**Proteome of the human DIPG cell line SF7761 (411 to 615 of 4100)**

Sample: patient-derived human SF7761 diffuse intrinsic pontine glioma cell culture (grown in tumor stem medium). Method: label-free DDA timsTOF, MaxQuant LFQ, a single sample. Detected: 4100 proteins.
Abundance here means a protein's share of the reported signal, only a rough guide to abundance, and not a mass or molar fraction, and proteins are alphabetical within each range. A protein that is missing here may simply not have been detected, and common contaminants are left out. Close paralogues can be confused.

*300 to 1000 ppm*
ACADM (Medium-chain specific acyl-CoA dehydrogenase, mitochondrial); ACLY (ATP-citrate synthase); ACOT7 (Cytosolic acyl coenzyme A thioester hydrolase); ADAR (Double-stranded RNA-specific adenosine deaminase); AIFM1 (Apoptosis-inducing factor 1, mitochondrial); AK4 (Adenylate kinase 4, mitochondrial); AKR7A2 (Aflatoxin B1 aldehyde reductase member 2); ALDH6A1 (Methylmalonate-semialdehyde/malonate-semialdehyde dehydrogenase [acylating], mitochondrial); ANP32E (Acidic leucine-rich nuclear phosphoprotein 32 family member E); AP2B1 (AP-2 complex subunit beta); APRT (Adenine phosphoribosyltransferase); ARL6IP5 (PRA1 family protein 3); ARL8A (ADP-ribosylation factor-like protein 8A); ARPC2 (Actin-related protein 2/3 complex subunit 2); ATP2A2 (Sarcoplasmic/endoplasmic reticulum calcium ATPase 2); ATP5F1D (ATP synthase F(1) complex subunit delta, mitochondrial); CALM1 (Calmodulin); CAMK2D (Calcium/calmodulin-dependent protein kinase type II subunit delta); CAP1 (Adenylyl cyclase-associated protein 1).
CAPN1 (Calpain-1 catalytic subunit); CAPZA1 (F-actin-capping protein subunit alpha-1); CARS1 (Cysteine--tRNA ligase, cytoplasmic); CCAR2 (Cell cycle and apoptosis regulator protein 2); CCT7 (T-complex protein 1 subunit eta); CERS2 (Ceramide synthase 2); CHD4 (Chromodomain-helicase-DNA-binding protein 4); CNDP2 (Cytosolic non-specific dipeptidase); CNN3 (Calponin-3); COPA (Coatomer subunit alpha); COPG1 (Coatomer subunit gamma-1); COX4I1 (Cytochrome c oxidase subunit 4 isoform 1, mitochondrial); COX5A (Cytochrome c oxidase subunit 5A, mitochondrial); CRYAB (Alpha-crystallin B chain); CSPG4 (Chondroitin sulfate proteoglycan 4); CTSB (Cathepsin B); CYFIP1 (Cytoplasmic FMR1-interacting protein 1); DDX46 (Probable ATP-dependent RNA helicase DDX46); DDX6 (Probable ATP-dependent RNA helicase DDX6).
DECR1 (2,4-dienoyl-CoA reductase [(3E)-enoyl-CoA-producing], mitochondrial); DNASE2 (Deoxyribonuclease-2-alpha); DPP7 (Dipeptidyl peptidase 2); EIF3A (Eukaryotic translation initiation factor 3 subunit A); EIF3B (Eukaryotic translation initiation factor 3 subunit B); EIF3M (Eukaryotic translation initiation factor 3 subunit M); ENAH (Protein enabled homolog); ENDOD1 (Endonuclease domain-containing 1 protein); ENO2 (Gamma-enolase); EPDR1 (Mammalian ependymin-related protein 1); EPRS1 (Bifunctional glutamate/proline--tRNA ligase); ESD (S-formylglutathione hydrolase); EWSR1 (RNA-binding protein EWS); FKBP10 (Peptidyl-prolyl cis-trans isomerase FKBP10); FKBP3 (Peptidyl-prolyl cis-trans isomerase FKBP3); FKBP4 (Peptidyl-prolyl cis-trans isomerase FKBP4); G6PD (Glucose-6-phosphate 1-dehydrogenase); GET3 (ATPase GET3); GLO1 (Lactoylglutathione lyase).
GNB1 (Guanine nucleotide-binding protein G(I)/G(S)/G(T) subunit beta-1); GNB2 (Guanine nucleotide-binding protein G(I)/G(S)/G(T) subunit beta-2); GSTK1 (Glutathione S-transferase kappa 1); GSTM2 (Glutathione S-transferase Mu 2); H1-10 (Histone H1.10); HDHD5 (Haloacid dehalogenase-like hydrolase domain-containing 5); HIBCH (3-hydroxyisobutyryl-CoA hydrolase, mitochondrial); HLA-A (HLA class I histocompatibility antigen, A alpha chain); HNRNPC (Heterogeneous nuclear ribonucleoproteins C1/C2); HNRNPM (Heterogeneous nuclear ribonucleoprotein M); HSD17B4 (Peroxisomal multifunctional enzyme type 2); HSDL2 (Hydroxysteroid dehydrogenase-like protein 2); HSPA1B/HSPA1A (Heat shock 70 kDa protein 1B); IAH1 (Isoamyl acetate-hydrolyzing esterase 1 homolog); IDH3A (Isocitrate dehydrogenase [NAD] subunit alpha, mitochondrial); IFI16 (Gamma-interferon-inducible protein 16); ILF3 (Interleukin enhancer-binding factor 3); ILVBL (2-hydroxyacyl-CoA lyase 2); IMPDH2 (Inosine-5'-monophosphate dehydrogenase 2).
IPO5 (Importin-5); ITGAV (Integrin alpha-V); LMAN2 (Vesicular integral-membrane protein VIP36); LSM2 (U6 snRNA-associated Sm-like protein LSm2); LSM4 (U6 snRNA-associated Sm-like protein LSm4); MAP1LC3B/MAP1LC3B2 (Microtubule-associated protein 1 light chain 3 beta); MAPK1 (Mitogen-activated protein kinase 1); MCCC2 (Methylcrotonoyl-CoA carboxylase beta chain, mitochondrial); MCM4 (DNA replication licensing factor MCM4); MCM5 (DNA replication licensing factor MCM5); MCM6 (DNA replication licensing factor MCM6); MRC2 (C-type mannose receptor 2); MSI2 (RNA-binding protein Musashi homolog 2); MTA2 (Metastasis-associated protein MTA2); MTCH2 (Mitochondrial carrier homolog 2); MTX1 (Metaxin-1); MYH9 (Myosin-9); NAP1L4 (Nucleosome assembly protein 1-like 4); NARS1 (Asparagine--tRNA ligase, cytoplasmic).
NDUFB9 (NADH dehydrogenase [ubiquinone] 1 beta subcomplex subunit 9); NPC1 (NPC intracellular cholesterol transporter 1); NUDC (Nuclear migration protein nudC); NUP93 (Nuclear pore complex protein Nup93); OGDH (2-oxoglutarate dehydrogenase complex component E1); OLA1 (Obg-like ATPase 1); OTUB1 (Ubiquitin thioesterase OTUB1); PABPC1 (Polyadenylate-binding protein 1); PAK2 (Serine/threonine-protein kinase PAK 2); PARK7 (Parkinson disease protein 7); PDCD6 (Programmed cell death protein 6); PFKP (ATP-dependent 6-phosphofructokinase, platelet type); PFN2 (Profilin-2); PGRMC1 (Membrane-associated progesterone receptor component 1); PHF10 (PHD finger protein 10); PLCG1 (1-phosphatidylinositol 4,5-bisphosphate phosphodiesterase gamma-1); PLEC (Plectin); POR (NADPH--cytochrome P450 reductase); PPP1CA (Serine/threonine-protein phosphatase PP1-alpha catalytic subunit).
PPP2CA (Serine/threonine-protein phosphatase 2A catalytic subunit alpha isoform); PSIP1 (PC4 and SFRS1-interacting protein); PSMA1 (Proteasome subunit alpha type-1); PSMA2 (Proteasome subunit alpha type-2); PSMB3 (Proteasome subunit beta type-3); PSMB5 (Proteasome subunit beta type-5); PSMC1 (26S proteasome regulatory subunit 4); PSMC3 (26S proteasome regulatory subunit 6A); PSMC6 (26S proteasome regulatory subunit 10B); PSMD1 (26S proteasome non-ATPase regulatory subunit 1); PSMD2 (26S proteasome non-ATPase regulatory subunit 2); PSME2 (Proteasome activator complex subunit 2); PTGFRN (Prostaglandin F2 receptor negative regulator); PUF60 (Poly(U)-binding-splicing factor PUF60); PYGB (Glycogen phosphorylase, brain form); RAB2A (Ras-related protein Rab-2A); RAD23B (UV excision repair protein RAD23 homolog B); RCC2 (Protein RCC2); RHBDD2 (Rhomboid domain-containing protein 2).
RHEB (GTP-binding protein Rheb); RNASEH2B (Ribonuclease H2 subunit B); RPA3 (Replication protein A 14 kDa subunit); RPL17 (Large ribosomal subunit protein uL22); RPL18 (Large ribosomal subunit protein eL18); RPL18A (Large ribosomal subunit protein eL20); RPL28 (Large ribosomal subunit protein eL28); RPL30 (Large ribosomal subunit protein eL30); RPL38 (Large ribosomal subunit protein eL38); RPL7A (Large ribosomal subunit protein eL8); RPL9 (Large ribosomal subunit protein uL6); RPS15A (Small ribosomal subunit protein uS8); RPS16 (Small ribosomal subunit protein uS9); RPS19 (Small ribosomal subunit protein eS19); RPS21 (Small ribosomal subunit protein eS21); RPS26/RPS26P11 (Small ribosomal subunit protein eS26); RPS3 (Small ribosomal subunit protein uS3); RUVBL1 (RuvB-like 1); SAMM50 (Sorting and assembly machinery component 50 homolog).
SCAMP3 (Secretory carrier-associated membrane protein 3); SDCBP (Syntenin-1); SDHA (Succinate dehydrogenase [ubiquinone] flavoprotein subunit, mitochondrial); SEC11A (Signal peptidase complex catalytic subunit SEC11A); SEC22B (Vesicle-trafficking protein SEC22b); SELENOF (Selenoprotein F); SEPTIN7 (Septin-7); SET/SETSIP (Protein SET); SF3B2 (Splicing factor 3B subunit 2); SF3B3 (Splicing factor 3B subunit 3); SLC1A5 (Neutral amino acid transporter B(0)); SLC25A12 (Electrogenic aspartate/glutamate antiporter SLC25A12, mitochondrial); SLC25A4 (ADP/ATP translocase 1); SLC25A5 (ADP/ATP translocase 2); SND1 (Staphylococcal nuclease domain-containing protein 1); SNRPA (U1 small nuclear ribonucleoprotein A); SNRPG/SNRPGP15 (Small nuclear ribonucleoprotein G); SOD2 (Superoxide dismutase [Mn], mitochondrial); SOX2 (Transcription factor SOX-2).
SPTAN1 (Spectrin alpha chain, non-erythrocytic 1); SRP14 (Signal recognition particle 14 kDa protein); SRP9 (Signal recognition particle 9 kDa protein); SSB (Lupus La protein); SSR1 (Translocon-associated protein subunit alpha); SUCLG1 (Succinate--CoA ligase [ADP/GDP-forming] subunit alpha, mitochondrial); SYNCRIP (Heterogeneous nuclear ribonucleoprotein Q); TIPRL (TIP41-like protein); TLN1 (Talin-1); TMED2 (Transmembrane emp24 domain-containing protein 2); TMED9 (Transmembrane emp24 domain-containing protein 9); TMEM245 (Transmembrane protein 245); TMEM33 (Transmembrane protein 33); TMX1 (Thioredoxin-related transmembrane protein 1); TMX4 (Thioredoxin-related transmembrane protein 4); TPT1 (Translationally-controlled tumor protein); TRAP1 (Heat shock protein 75 kDa, mitochondrial); TST (Thiosulfate sulfurtransferase); TTYH3 (Protein tweety homolog 3).
TUBB8 (Tubulin beta-8 chain); TXNRD1 (Thioredoxin reductase 1, cytoplasmic); UBE2I (SUMO-conjugating enzyme UBC9); UBE2N (Ubiquitin-conjugating enzyme E2 N); UBE2V1 (Ubiquitin-conjugating enzyme E2 variant 1); UBQLN4 (Ubiquilin-4); UBXN4 (UBX domain-containing protein 4); UQCRFS1 (Cytochrome b-c1 complex subunit Rieske, mitochondrial); VAPA (Vesicle-associated membrane protein-associated protein A); VARS1 (Valine--tRNA ligase); VPS13C (Intermembrane lipid transfer protein VPS13C); WASHC4 (WASH complex subunit 4); XPO1 (Exportin-1); YARS1 (Tyrosine--tRNA ligase, cytoplasmic); YWHAQ (14-3-3 protein theta).